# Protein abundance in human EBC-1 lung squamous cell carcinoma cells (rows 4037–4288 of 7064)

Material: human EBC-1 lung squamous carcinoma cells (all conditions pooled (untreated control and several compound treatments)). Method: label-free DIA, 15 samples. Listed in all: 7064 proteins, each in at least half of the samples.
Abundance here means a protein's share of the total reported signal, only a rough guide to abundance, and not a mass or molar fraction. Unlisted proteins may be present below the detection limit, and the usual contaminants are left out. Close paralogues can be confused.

4037. SLMAP Sarcolemmal membrane-associated protein [Q14BN4] — 33 ppm
4038. COPRS Coordinator of PRMT5 and differentiation stimulator [Q9NQ92] — 33 ppm
4039. TOR1A Torsin-1A [O14656] — 33 ppm
4040. PRNP Major prion protein [P04156] — 33 ppm
4041. CCDC59 Thyroid transcription factor 1-associated protein 26 [Q9P031] — 33 ppm
4042. KIF13B Kinesin-like protein KIF13B [Q9NQT8] — 33 ppm
4043. EIF4E2 Eukaryotic translation initiation factor 4E type 2 [O60573] — 33 ppm
4044. WDR3 WD repeat-containing protein 3 [Q9UNX4] — 33 ppm
4045. PHACTR2 Phosphatase and actin regulator 2 [O75167] — 33 ppm
4046. DNAJC1 DnaJ homolog subfamily C member 1 [Q96KC8] — 33 ppm
4047. APOOL MICOS complex subunit MIC27 [Q6UXV4] — 33 ppm
4048. TUFT1 Tuftelin [Q9NNX1] — 33 ppm
4049. MCAT Malonyl-CoA-acyl carrier protein transacylase, mitochondrial [Q8IVS2] — 33 ppm
4050. ARHGAP18 Rho GTPase-activating protein 18 [Q8N392] — 33 ppm
4051. IFIT2 Interferon-induced protein with tetratricopeptide repeats 2 [P09913] — 33 ppm
4052. INTS14 Integrator complex subunit 14 [Q96SY0] — 33 ppm
4053. CAMSAP1 Calmodulin-regulated spectrin-associated protein 1 [Q5T5Y3] — 33 ppm
4054. MSTO1 Protein misato homolog 1 [Q9BUK6] — 33 ppm
4055. TRMT61B tRNA (adenine(58)-N(1))-methyltransferase, mitochondrial [Q9BVS5] — 33 ppm
4056. GSTT2 Glutathione S-transferase theta-2 [P0CG29] — 33 ppm
4057. DAPK3 Death-associated protein kinase 3 [O43293] — 33 ppm
4058. PANK4 4'-phosphopantetheine phosphatase [Q9NVE7] — 33 ppm
4059. SPC24 Kinetochore protein Spc24 [Q8NBT2] — 33 ppm
4060. ICMT Protein-S-isoprenylcysteine O-methyltransferase [O60725] — 33 ppm
4061. COQ7 NADPH-dependent 3-demethoxyubiquinone 3-hydroxylase, mitochondrial [Q99807] — 33 ppm
4062. NDUFAF3 NADH dehydrogenase [ubiquinone] 1 alpha subcomplex assembly factor 3 [Q9BU61] — 33 ppm
4063. ATN1 Atrophin-1 [P54259] — 33 ppm
4064. GTF3C5 General transcription factor 3C polypeptide 5 [Q9Y5Q8] — 33 ppm
4065. TRIM16 Tripartite motif-containing protein 16 [O95361] — 33 ppm
4066. TBC1D13 TBC1 domain family member 13 [Q9NVG8] — 32 ppm
4067. MORF4L1 Mortality factor 4-like protein 1 [Q9UBU8] — 32 ppm
4068. ADO 2-aminoethanethiol dioxygenase [Q96SZ5] — 32 ppm
4069. TEAD1 Transcriptional enhancer factor TEF-1 [P28347] — 32 ppm
4070. SNTB2 Beta-2-syntrophin [Q13425] — 32 ppm
4071. NAXD ATP-dependent (S)-NAD(P)H-hydrate dehydratase [Q8IW45] — 32 ppm
4072. KIF23 Kinesin-like protein KIF23 [Q02241] — 32 ppm
4073. GBP1 Guanylate-binding protein 1 [P32455] — 32 ppm
4074. ABR Active breakpoint cluster region-related protein [Q12979] — 32 ppm
4075. PALS1 Protein PALS1 [Q8N3R9] — 32 ppm
4076. CENATAC Centrosomal AT-AC splicing factor [Q86UT8] — 32 ppm
4077. IRF2BPL Probable E3 ubiquitin-protein ligase IRF2BPL [Q9H1B7] — 32 ppm
4078. YEATS2 YEATS domain-containing protein 2 [Q9ULM3] — 32 ppm
4079. RPS6KB1 Ribosomal protein S6 kinase beta-1 [P23443] — 32 ppm
4080. ELF3 ETS-related transcription factor Elf-3 [P78545] — 32 ppm
4081. FUCA2 Plasma alpha-L-fucosidase [Q9BTY2] — 32 ppm
4082. CIAO3 Cytosolic iron-sulfur assembly component 3 [Q9H6Q4] — 32 ppm
4083. CBX8 Chromobox protein homolog 8 [Q9HC52] — 32 ppm
4084. DGCR8 Microprocessor complex subunit DGCR8 [Q8WYQ5] — 32 ppm
4085. B7Z481 cDNA FLJ54018, highly similar to PDZ and LIM domain protein 5 — 32 ppm
4086. SLC30A7 Zinc transporter 7 [Q8NEW0] — 32 ppm
4087. ARMCX3 Armadillo repeat-containing X-linked protein 3 [Q9UH62] — 32 ppm
4088. MYO1D Unconventional myosin-Id [O94832] — 32 ppm
4089. ISOC1 Isochorismatase domain-containing protein 1 [Q96CN7] — 32 ppm
4090. KRI1 Protein KRI1 homolog [Q8N9T8] — 32 ppm
4091. TTC5 Tetratricopeptide repeat protein 5 [Q8N0Z6] — 32 ppm
4092. AP3S2 AP-3 complex subunit sigma-2 [P59780] — 32 ppm
4093. MTOR Serine/threonine-protein kinase mTOR [P42345] — 32 ppm
4094. DMAC2 Distal membrane-arm assembly complex protein 2 [Q9NW81] — 32 ppm
4095. IRAK1 Interleukin-1 receptor-associated kinase 1 [P51617] — 32 ppm
4096. TAF4 Transcription initiation factor TFIID subunit 4 [O00268] — 32 ppm
4097. TTI1 TELO2-interacting protein 1 homolog [O43156] — 32 ppm
4098. PTGR1 Prostaglandin reductase 1 [Q14914] — 32 ppm
4099. NDUFC1 NADH dehydrogenase [ubiquinone] 1 subunit C1, mitochondrial [O43677] — 32 ppm
4100. WDFY1 WD repeat and FYVE domain-containing protein 1 [Q8IWB7] — 32 ppm
4101. SPG7 Mitochondrial inner membrane m-AAA protease component paraplegin [Q9UQ90] — 32 ppm
4102. BROX BRO1 domain-containing protein BROX [Q5VW32] — 32 ppm
4103. ZC3H7A Zinc finger CCCH domain-containing protein 7A [Q8IWR0] — 32 ppm
4104. SNX27 Sorting nexin-27 [Q96L92] — 32 ppm
4105. PRP4K Serine/threonine-protein kinase PRP4 homolog [Q13523] — 32 ppm
4106. NVL Nuclear valosin-containing protein-like [O15381] — 32 ppm
4107. ZHX2 Zinc fingers and homeoboxes protein 2 [Q9Y6X8] — 32 ppm
4108. NFIA Nuclear factor 1 A-type [Q12857] — 32 ppm
4109. ZC3H13 Zinc finger CCCH domain-containing protein 13 [Q5T200] — 32 ppm
4110. ACOT1 Acyl-coenzyme A thioesterase 1 [Q86TX2] — 32 ppm
4111. HERC2 E3 ubiquitin-protein ligase HERC2 [O95714] — 32 ppm
4112. XPOT Exportin-T [O43592] — 32 ppm
4113. METTL13 eEF1A lysine and N-terminal methyltransferase [Q8N6R0] — 32 ppm
4114. THUMPD3 tRNA (guanine(6)-N(2))-methyltransferase THUMP3 [Q9BV44] — 32 ppm
4115. HSDL1 Inactive hydroxysteroid dehydrogenase-like protein 1 [Q3SXM5] — 32 ppm
4116. DDR1 Epithelial discoidin domain-containing receptor 1 [Q08345] — 32 ppm
4117. JAK1 Tyrosine-protein kinase JAK1 [P23458] — 32 ppm
4118. B2RCC7 cDNA, FLJ95989, highly similar to Homo sapiens six transmembrane epithelial antigen of the prostate 2 (STEAP2), mRNA — 32 ppm
4119. FAIM Fas apoptotic inhibitory molecule 1 [Q9NVQ4] — 32 ppm
4120. E2F4 Transcription factor E2F4 [Q16254] — 32 ppm
4121. ANKRD28 Serine/threonine-protein phosphatase 6 regulatory ankyrin repeat subunit A [O15084] — 32 ppm
4122. USP22 Ubiquitin carboxyl-terminal hydrolase 22 [Q9UPT9] — 32 ppm
4123. RALGAPA1 Ral GTPase-activating protein subunit alpha-1 [Q6GYQ0] — 32 ppm
4124. TOR4A Torsin-4A [Q9NXH8] — 32 ppm
4125. INTS5 Integrator complex subunit 5 [Q6P9B9] — 32 ppm
4126. PFKM ATP-dependent 6-phosphofructokinase, muscle type [P08237] — 32 ppm
4127. WDR75 WD repeat-containing protein 75 [Q8IWA0] — 32 ppm
4128. LAMA5 Laminin subunit alpha-5 [O15230] — 32 ppm
4129. WDR76 WD repeat-containing protein 76 [Q9H967] — 32 ppm
4130. RBM19 Probable RNA-binding protein 19 [Q9Y4C8] — 32 ppm
4131. RABGGTA Geranylgeranyl transferase type-2 subunit alpha [Q92696] — 32 ppm
4132. ZFP36L1 mRNA decay activator protein ZFP36L1 [Q07352] — 32 ppm
4133. LIPA Lysosomal acid lipase/cholesteryl ester hydrolase [P38571] — 32 ppm
4134. PEDS1 Plasmanylethanolamine desaturase 1 [A5PLL7] — 32 ppm
4135. RAB8B Ras-related protein Rab-8B [Q92930] — 31 ppm
4136. GCC2 GRIP and coiled-coil domain-containing protein 2 [Q8IWJ2] — 31 ppm
4137. C9orf40 Uncharacterized protein C9orf40 [Q8IXQ3] — 31 ppm
4138. SPTLC2 Serine palmitoyltransferase 2 [O15270] — 31 ppm
4139. SRFBP1 Serum response factor-binding protein 1 [Q8NEF9] — 31 ppm
4140. PCK2 Phosphoenolpyruvate carboxykinase [GTP], mitochondrial [Q16822] — 31 ppm
4141. CRLF3 Cytokine receptor-like factor 3 [Q8IUI8] — 31 ppm
4142. GULP1 PTB domain-containing engulfment adapter protein 1 [Q9UBP9] — 31 ppm
4143. ARHGAP35 Rho GTPase-activating protein 35 [Q9NRY4] — 31 ppm
4144. C6orf132 Uncharacterized protein C6orf132 [Q5T0Z8] — 31 ppm
4145. FAM133B Protein FAM133B [Q5BKY9] — 31 ppm
4146. CHEK1 Serine/threonine-protein kinase Chk1 [O14757] — 31 ppm
4147. PTRH2 Peptidyl-tRNA hydrolase 2, mitochondrial [Q9Y3E5] — 31 ppm
4148. TRIT1 tRNA dimethylallyltransferase [Q9H3H1] — 31 ppm
4149. RBMX2 RNA-binding motif protein, X-linked 2 [Q9Y388] — 31 ppm
4150. CCDC134 Coiled-coil domain-containing protein 134 [Q9H6E4] — 31 ppm
4151. PNO1 RNA-binding protein PNO1 [Q9NRX1] — 31 ppm
4152. HOOK2 Protein Hook homolog 2 [Q96ED9] — 31 ppm
4153. BOLA3 BolA-like protein 3 [Q53S33] — 31 ppm
4154. RAB25 Ras-related protein Rab-25 [P57735] — 31 ppm
4155. RIF1 Telomere-associated protein RIF1 [Q5UIP0] — 31 ppm
4156. PIGK GPI-anchor transamidase [Q92643] — 31 ppm
4157. STK38L Serine/threonine-protein kinase 38-like [Q9Y2H1] — 31 ppm
4158. FAM118B Protein FAM118B [Q9BPY3] — 31 ppm
4159. STK3 Serine/threonine-protein kinase 3 [Q13188] — 31 ppm
4160. GATC Glutamyl-tRNA(Gln) amidotransferase subunit C, mitochondrial [O43716] — 31 ppm
4161. TAF6 Transcription initiation factor TFIID subunit 6 [P49848] — 31 ppm
4162. MON2 Protein MON2 homolog [Q7Z3U7] — 31 ppm
4163. H1-0 Histone H1.0 [P07305] — 31 ppm
4164. ICAM1 Intercellular adhesion molecule 1 [P05362] — 31 ppm
4165. TJP3 Tight junction protein ZO-3 [O95049] — 31 ppm
4166. INTS9 Integrator complex subunit 9 [Q9NV88] — 31 ppm
4167. CDK13 Cyclin-dependent kinase 13 [Q14004] — 31 ppm
4168. TFCP2 Alpha-globin transcription factor CP2 [Q12800] — 31 ppm
4169. BRD3 Bromodomain-containing protein 3 [Q15059] — 31 ppm
4170. NEMP1 Nuclear envelope integral membrane protein 1 [O14524] — 31 ppm
4171. MIA3 Transport and Golgi organization protein 1 homolog [Q5JRA6] — 31 ppm
4172. STARD3NL STARD3 N-terminal-like protein [O95772] — 31 ppm
4173. MACO1 Macoilin [Q8N5G2] — 31 ppm
4174. B4GAT1 Beta-1,4-glucuronyltransferase 1 [O43505] — 31 ppm
4175. GSK3A Glycogen synthase kinase-3 alpha [P49840] — 31 ppm
4176. MGST3 Glutathione S-transferase 3, mitochondrial [O14880] — 31 ppm
4177. TNC Tenascin [P24821] — 31 ppm
4178. NKAP NF-kappa-B-activating protein [Q8N5F7] — 31 ppm
4179. SMURF1 E3 ubiquitin-protein ligase SMURF1 [Q9HCE7] — 31 ppm
4180. TBCC Tubulin-specific chaperone C [Q15814] — 31 ppm
4181. AGPAT3 1-acyl-sn-glycerol-3-phosphate acyltransferase gamma [Q9NRZ7] — 31 ppm
4182. MACROD1 ADP-ribose glycohydrolase MACROD1 [Q9BQ69] — 31 ppm
4183. SLC25A46 Mitochondrial outer membrane protein SLC25A46 [Q96AG3] — 31 ppm
4184. NDUFA11 NADH dehydrogenase [ubiquinone] 1 alpha subcomplex subunit 11 [Q86Y39] — 31 ppm
4185. THG1L Probable tRNA(His) guanylyltransferase [Q9NWX6] — 31 ppm
4186. ANKIB1 Ankyrin repeat and IBR domain-containing protein 1 [Q9P2G1] — 31 ppm
4187. MDP1 Magnesium-dependent phosphatase 1 [Q86V88] — 31 ppm
4188. RBM5 RNA-binding protein 5 [P52756] — 31 ppm
4189. GDAP1 Ganglioside-induced differentiation-associated protein 1 [Q8TB36] — 31 ppm
4190. STEEP1 STING ER exit protein [Q9H5V9] — 31 ppm
4191. RNF167 E3 ubiquitin-protein ligase RNF167 [Q9H6Y7] — 31 ppm
4192. SRGAP1 SLIT-ROBO Rho GTPase-activating protein 1 [Q7Z6B7] — 31 ppm
4193. ST3GAL1 CMP-N-acetylneuraminate-beta-galactosamide-alpha-2,3-sialyltransferase 1 [Q11201] — 31 ppm
4194. KHDRBS3 KH domain-containing, RNA-binding, signal transduction-associated protein 3 [O75525] — 31 ppm
4195. RBL2 Retinoblastoma-like protein 2 [Q08999] — 31 ppm
4196. TGOLN2 Trans-Golgi network integral membrane protein 2 [O43493] — 31 ppm
4197. NUDT16L1 Tudor-interacting repair regulator protein [Q9BRJ7] — 31 ppm
4198. RAB11FIP1 Rab11 family-interacting protein 1 [Q6WKZ4] — 31 ppm
4199. REPIN1 DNA-binding protein REPIN1 [Q9BWE0] — 31 ppm
4200. DTX2 Probable E3 ubiquitin-protein ligase DTX2 [Q86UW9] — 30 ppm
4201. CDCA3 Cell division cycle-associated protein 3 [Q99618] — 30 ppm
4202. RALBP1 RalA-binding protein 1 [Q15311] — 30 ppm
4203. HECTD1 E3 ubiquitin-protein ligase HECTD1 [Q9ULT8] — 30 ppm
4204. CCDC43 Coiled-coil domain-containing protein 43 [Q96MW1] — 30 ppm
4205. V9GZZ7 Uncharacterized protein — 30 ppm
4206. CHKA Choline kinase alpha [P35790] — 30 ppm
4207. TRPT1 tRNA 2'-phosphotransferase 1 [Q86TN4] — 30 ppm
4208. ARMC8 Armadillo repeat-containing protein 8 [Q8IUR7] — 30 ppm
4209. LIPT2 Octanoyl-[acyl-carrier-protein]:protein N-octanoyltransferase LIPT2, mitochondrial [A6NK58] — 30 ppm
4210. GIT1 ARF GTPase-activating protein GIT1 [Q9Y2X7] — 30 ppm
4211. CFAP45 Cilia- and flagella-associated protein 45 [Q9UL16] — 30 ppm
4212. MRM3 rRNA methyltransferase 3, mitochondrial [Q9HC36] — 30 ppm
4213. EHD2 EH domain-containing protein 2 [Q9NZN4] — 30 ppm
4214. JMJD1C Probable JmjC domain-containing histone demethylation protein 2C [Q15652] — 30 ppm
4215. VPS18 Vacuolar protein sorting-associated protein 18 homolog [Q9P253] — 30 ppm
4216. RPIA Ribose-5-phosphate isomerase [P49247] — 30 ppm
4217. POLR1F DNA-directed RNA polymerase I subunit RPA43 [Q3B726] — 30 ppm
4218. VPS72 Vacuolar protein sorting-associated protein 72 homolog [Q15906] — 30 ppm
4219. COMTD1 Catechol O-methyltransferase domain-containing protein 1 [Q86VU5] — 30 ppm
4220. CHD8 Chromodomain-helicase-DNA-binding protein 8 [Q9HCK8] — 30 ppm
4221. MTHFSD Methenyltetrahydrofolate synthase domain-containing protein [Q2M296] — 30 ppm
4222. PLEKHG3 Pleckstrin homology domain-containing family G member 3 [A1L390] — 30 ppm
4223. CDK12 Cyclin-dependent kinase 12 [Q9NYV4] — 30 ppm
4224. SP3 Transcription factor Sp3 [Q02447] — 30 ppm
4225. MED14 Mediator of RNA polymerase II transcription subunit 14 [O60244] — 30 ppm
4226. FIBP Acidic fibroblast growth factor intracellular-binding protein [O43427] — 30 ppm
4227. PUM1 Pumilio homolog 1 [Q14671] — 30 ppm
4228. NCS1 Neuronal calcium sensor 1 [P62166] — 30 ppm
4229. CANT1 Soluble calcium-activated nucleotidase 1 [Q8WVQ1] — 30 ppm
4230. PLCG1 1-phosphatidylinositol 4,5-bisphosphate phosphodiesterase gamma-1 [P19174] — 30 ppm
4231. OPTN Optineurin [Q96CV9] — 30 ppm
4232. PCTP Phosphatidylcholine transfer protein [Q9UKL6] — 30 ppm
4233. MRPL23 Large ribosomal subunit protein uL23m [Q16540] — 30 ppm
4234. CIC Protein capicua homolog [Q96RK0] — 30 ppm
4235. TXNDC15 Thioredoxin domain-containing protein 15 [Q96J42] — 30 ppm
4236. KDM2A Lysine-specific demethylase 2A [Q9Y2K7] — 30 ppm
4237. LARS2 Leucine--tRNA ligase, mitochondrial [Q15031] — 30 ppm
4238. COQ6 Ubiquinone biosynthesis monooxygenase COQ6, mitochondrial [Q9Y2Z9] — 30 ppm
4239. TOR1B Torsin-1B [O14657] — 30 ppm
4240. SDC4 Syndecan-4 [P31431] — 30 ppm
4241. LRRC1 Leucine-rich repeat-containing protein 1 [Q9BTT6] — 30 ppm
4242. FNDC3A Fibronectin type-III domain-containing protein 3A [Q9Y2H6] — 30 ppm
4243. B3GNT3 N-acetyllactosaminide beta-1,3-N-acetylglucosaminyltransferase 3 [Q9Y2A9] — 30 ppm
4244. ERRFI1 ERBB receptor feedback inhibitor 1 [Q9UJM3] — 30 ppm
4245. VEZT Vezatin [Q9HBM0] — 30 ppm
4246. AAAS Aladin [Q9NRG9] — 30 ppm
4247. BRF1 Transcription factor IIIB 90 kDa subunit [Q92994] — 30 ppm
4248. RTN4IP1 NAD(P)H oxidoreductase RTN4IP1, mitochondrial [Q8WWV3] — 30 ppm
4249. POLR2G DNA-directed RNA polymerase II subunit RPB7 [P62487] — 30 ppm
4250. USP16 Ubiquitin carboxyl-terminal hydrolase 16 [Q9Y5T5] — 30 ppm
4251. SPECC1L Cytospin-A [Q69YQ0] — 30 ppm
4252. MFSD1 Lysosomal dipeptide transporter MFSD1 [Q9H3U5] — 30 ppm
4253. PARP14 Protein mono-ADP-ribosyltransferase PARP14 [Q460N5] — 30 ppm
4254. TMED8 Protein TMED8 [Q6PL24] — 30 ppm
4255. ARHGAP29 Rho GTPase-activating protein 29 [Q52LW3] — 30 ppm
4256. MPI Mannose-6-phosphate isomerase [P34949] — 30 ppm
4257. NOL8 Nucleolar protein 8 [Q76FK4] — 30 ppm
4258. TBCE Tubulin-specific chaperone E [Q15813] — 30 ppm
4259. DTX3L E3 ubiquitin-protein ligase DTX3L [Q8TDB6] — 30 ppm
4260. NDUFAF5 Arginine-hydroxylase NDUFAF5, mitochondrial [Q5TEU4] — 30 ppm
4261. CST3 Cystatin-C [P01034] — 30 ppm
4262. PLEK2 Pleckstrin-2 [Q9NYT0] — 30 ppm
4263. SRXN1 Sulfiredoxin-1 [Q9BYN0] — 30 ppm
4264. POU2F1 POU domain, class 2, transcription factor 1 [P14859] — 30 ppm
4265. METTL26 Methyltransferase-like 26 [Q96S19] — 30 ppm
4266. SYTL2 Synaptotagmin-like protein 2 [Q9HCH5] — 30 ppm
4267. HSD17B8 (3R)-3-hydroxyacyl-CoA dehydrogenase [Q92506] — 30 ppm
4268. CBR4 3-oxoacyl-[acyl-carrier-protein] reductase [Q8N4T8] — 30 ppm
4269. BRAP BRCA1-associated protein [Q7Z569] — 30 ppm
4270. ASPSCR1 Tether containing UBX domain for GLUT4 [Q9BZE9] — 30 ppm
4271. PHRF1 PHD and RING finger domain-containing protein 1 [Q9P1Y6] — 30 ppm
4272. DDB2 DNA damage-binding protein 2 [Q92466] — 30 ppm
4273. ETS1 Protein C-ets-1 [P14921] — 30 ppm
4274. NFKB2 Nuclear factor NF-kappa-B p100 subunit [Q00653] — 30 ppm
4275. EPS15L1 Epidermal growth factor receptor substrate 15-like 1 [Q9UBC2] — 30 ppm
4276. CEBPB CCAAT/enhancer-binding protein beta [P17676] — 30 ppm
4277. DCTN5 Dynactin subunit 5 [Q9BTE1] — 30 ppm
4278. ANKRD54 Ankyrin repeat domain-containing protein 54 [Q6NXT1] — 30 ppm
4279. GABPB1 GA-binding protein subunit beta-1 [Q06547] — 30 ppm
4280. FKBP14 Peptidyl-prolyl cis-trans isomerase FKBP14 [Q9NWM8] — 30 ppm
4281. PDE12 2',5'-phosphodiesterase 12 [Q6L8Q7] — 30 ppm
4282. EP300 Histone acetyltransferase p300 [Q09472] — 30 ppm
4283. SEC14L2 SEC14-like protein 2 [O76054] — 30 ppm
4284. HMMR Hyaluronan mediated motility receptor [O75330] — 30 ppm
4285. SMUG1 Single-strand selective monofunctional uracil DNA glycosylase [Q53HV7] — 30 ppm
4286. LRRC41 Leucine-rich repeat-containing protein 41 [Q15345] — 30 ppm
4287. MFN2 Mitofusin-2 [O95140] — 30 ppm
4288. TJAP1 Tight junction-associated protein 1 [Q5JTD0] — 30 ppm